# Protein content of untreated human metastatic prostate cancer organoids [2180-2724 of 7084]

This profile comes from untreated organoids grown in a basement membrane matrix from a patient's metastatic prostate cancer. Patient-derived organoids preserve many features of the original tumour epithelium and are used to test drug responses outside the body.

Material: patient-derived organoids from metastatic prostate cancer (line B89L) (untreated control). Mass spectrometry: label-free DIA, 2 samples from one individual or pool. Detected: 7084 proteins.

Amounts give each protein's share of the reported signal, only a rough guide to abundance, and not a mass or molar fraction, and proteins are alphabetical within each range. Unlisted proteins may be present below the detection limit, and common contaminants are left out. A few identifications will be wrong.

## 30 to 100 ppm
- AACS
- AAMDC
- AASDHPPT
- ABCB10
- ABRAXAS2
- ACADS
- ACOX1
- ACSF2
- ACSF3
- ACSS2
- ACTL6A
- ACTR10
- ACYP1
- ADNP
- ADPGK
- AFDN
- AGO3/AGO2/AGO1
- AGPAT5
- AGPS
- AKAP8L
- ALDH5A1
- ALG9
- AMACR
- AMPD2
- ANK2/ANK3
- ANXA9
- AP3M1
- APPL2
- AQR
- ARAF
- ARFGAP2
- ARHGAP18
- ARHGAP35
- ARHGEF1
- ARHGEF12
- ARID1A
- ARMC1
- ARMC10
- ARMH3
- ARNT
- ARPC5L
- ARRB1
- ASMTL
- ASNS
- ATP2C1
- ATP6V0A1
- ATP6V0D1
- ATP6V1B2
- ATP6V1H
- ATPAF2
- B3GAT3
- BABAM1
- BABAM2
- BCAS1
- BCAS2
- BCCIP
- BCKDHA
- BCL10
- BCL2L1
- BCL2L13
- BIRC6
- BPIFB2
- BRCC3
- BSPRY
- BTF3L4
- BZW2
- C11orf68
- C4A/C4B
- CADPS2
- CAMK2G
- CAMSAP3
- CARMIL1
- CASK
- CASP3
- CASP6
- CCDC127
- CCDC6
- CCDC90B
- CCS
- CD276
- CD44
- CD99
- CDC42BPB
- CDH1
- CDK1
- CDK5
- CFAP20
- CFAP418
- CGN
- CHEK2
- CHERP
- CHMP2B
- CHMP3
- CKB
- CLDN10
- CLIP1
- CLMN
- CLN5
- COA6
- COASY
- COG1
- COG3
- COG8
- COMTD1
- COPS7B
- CORO7
- CPOX
- CRK
- CSK
- CSNK2A2
- CSTF3
- CTCF
- CTPS1
- CTPS2
- CTSS
- CUL1
- CUL4B
- DCAF7
- DCAF8
- DCAKD
- DCPS
- DCTN4
- DDB2
- DDX18
- DDX19A
- DDX21
- DDX23
- DDX24
- DECR2
- DEGS1
- DHRS3
- DHRS4
- DNAAF10
- DNAJC10
- DNAJC11
- DNAJC13
- DNAJC2
- DNASE2
- DNM1L
- DPAGT1
- DPM3
- DPP9
- DRAP1
- DTX3L
- DUSP3
- DYNC1LI1
- ECHDC3
- EDC4
- EHHADH
- EIF2B1
- EIF2B2
- EIF4A2
- ELMO3
- ELMOD2
- ENDOD1
- EP300
- EPS15
- ERI3
- EXOC4
- EXOC6
- FAAH
- FAM20B
- FAM50A
- FAM83H
- FAM98C
- FBXL18
- FCSK
- FDXR
- FERMT1
- FHL2
- FIBP
- FIP1L1
- FKBP15
- FMC1
- FMOD
- FN3K
- FSCN1
- FUT8
- FYCO1
- GABARAPL2
- GAK
- GCC2
- GCLC
- GFER
- GIGYF2
- GLB1
- GLT8D1
- GMFB
- GMPR
- GNAI1
- GNAI3
- GNAQ
- GNE
- GNL1
- GNPDA1
- GNS
- GOLGA4
- GOLGA5
- GOLPH3L
- GOSR1
- GTF3C1
- GTPBP1
- GYS1
- H6PD
- HBS1L
- HDAC6
- HDGFL2
- HLA-B
- HLA-C
- HLCS
- HSD17B8
- HSPA14
- HSPA4L
- HSPBP1
- HTATSF1
- IBA57
- IK
- IMPDH1
- IRF2BP2
- IRF2BPL
- ITGB5
- KDM3A
- KDM4B
- KGD4
- KIF13A/KIF13B
- KIF3A
- KPNA3/KPNA4
- KPNA4
- LAD1
- LAMTOR3
- LAS1L
- LIMCH1
- LIN7C
- LLGL2
- LMF2
- LRRFIP1
- LSM2
- LSM3
- LUC7L3
- MAD1L1
- MAD2L1
- MAGED2
- MAN1A2
- MAP2K3
- MAP4K5
- MBNL2/MBNL1
- MCM3
- MCM5
- MCM7
- MECR
- METTL3
- MICOS10
- MICU2
- MINDY3
- MIOS
- MISP
- MMS19
- MOCS3
- MORC2
- MPRIP
- MPZL1
- MPZL2
- MRPL1
- MRPL21
- MRPL22
- MRPL23
- MRPL27
- MRPL3
- MRPL38
- MRPL4
- MRPL51
- MRPL57
- MRPL9
- MRPS18B
- MRPS22
- MRPS25
- MRPS28
- MRPS31
- MT-ND4
- MTFP1
- MTIF2
- MTIF3
- MTM1
- MTPAP
- MUC2
- MYH13
- MYO1E
- MYO5B
- NAA25
- NAALADL2
- NACC1
- NAT1
- NAT10
- NBAS
- NBN
- NDRG3
- NDUFAF2
- NDUFB6
- NDUFB8
- NDUFS5
- NDUFS6
- NEDD8
- NELFB
- NELFCD
- NELFE
- NFKB1
- NIPSNAP3A
- NKIRAS2
- NLRP2
- NMD3
- NOMO2
- NT5C
- NT5DC3
- NUDCD1
- NUDT1
- NUDT2
- NUDT9
- NUP107
- NUP160
- NUP54
- OCIAD2
- OGFR
- OGT
- OPLAH
- OSBPL8
- OSGEP
- OSTF1
- OVCA2
- OXCT1
- OXSM
- PALD1
- PAPOLA
- PAPSS2
- PC
- PCTP
- PCYT2
- PDE12
- PDE4DIP
- PDHX
- PDK3
- PDLIM1
- PDPK1
- PDPR
- PELP1
- PFDN6
- PIGS
- PIR
- PKLR
- PLD3
- PLPBP
- PLPP2
- PLRG1
- PML
- PNKD
- POLA2
- POLR2B
- POLR2E
- PON2
- PPAT
- PPIE
- PPIG
- PPIH
- PPIP5K2
- PPM1A
- PPM1B
- PPP1R13L
- PPP1R9A
- PPP2R5E
- PPP6R2
- PPT1
- PREP
- PRKAA1
- PRKAB1
- PRP4K
- PRPF4
- PRPSAP2
- PRRC2C
- PRXL2A
- PSME4
- PSMG1
- PTBP3
- PTGR2
- PTPN6
- PTPRA
- PTRH2
- PUDP
- PUS7
- PXDN
- QPCT
- QTRT2
- RAB11FIP1
- RAB13
- RAB3B
- RAB3GAP1
- RAB3GAP2
- RABEP2
- RAVER1
- RBCK1
- RBM10
- RCC1L
- RCOR1
- RER1
- RETREG3
- RHEB
- RMDN1
- RMDN3
- ROCK2
- RP2
- RPL7L1
- RPLP2
- RPS6KA1
- RPUSD2
- RRM2
- RRM2B
- RTCA
- RTF1
- SART1
- SCLY
- SCRN2
- SCYL2
- SDHD
- SEC14L2
- SEC24B
- SEC24D
- SEL1L
- SERPINB7
- SETD3
- SETD7
- SF3B4
- SH3GL1
- SIN3A
- SIRT5
- SKIC3
- SLC11A2
- SLC19A1
- SLC25A40
- SLC30A9
- SLC31A1
- SLC35E1
- SLC44A2
- SLC7A1
- SLTM
- SMARCA1
- SMARCA4
- SMARCA5
- SMARCE1
- SMCHD1
- SMU1
- SNAP29
- SNRPE
- SNX1
- SOD3
- SPAG9
- SPCS1
- SPTLC1
- SPTLC2
- SRPRA
- ST3GAL1
- ST3GAL4
- STC2
- STUB1
- SUMO2
- SYTL1
- SYTL4
- TATDN1
- TBC1D22A
- TBC1D24
- TBL1XR1
- TC2N
- TCAF2
- TCEA1
- THNSL1
- TIA1
- TIAL1
- TIMM29
- TK2
- TLE3
- TMCO1
- TMEM126A
- TMEM165
- TMEM179B
- TMEM214
- TMEM222
- TMEM65
- TMEM87A
- TMEM87B
- TMX4
- TNPO1
- TNPO2
- TNPO3
- TNS3
- TOR1AIP2
- TPD52L1
- TPM1
- TPM2
- TRAM1
- TRIM2
- TSN
- TSPAN8
- TTC1
- TUBG1
- TUT4
- TXNIP
- UACA
- UBA7
- UBE2L6
- UBE3A
- UBE4A
- UBL5
- UBP1
- UBXN1
- UBXN6
- UFSP2
- UNC119B
- UNC45A
- UQCC1
- USP10
- USP15
- USP9X
- VAV2
- VBP1
- VPS45
- VPS50
- VPS52
- VWA8
- WASL
- WBP11
- WDR13
- WDR18
- WDR45B
- XIAP
- XPNPEP3
- XRCC1
- YARS2
- YES1
- YIPF4
- YIPF5
- YIPF6
- YLPM1
- ZFR
- ZMPSTE24
- ZMYND8
- ZNF384
- ZNF622
- ZRANB2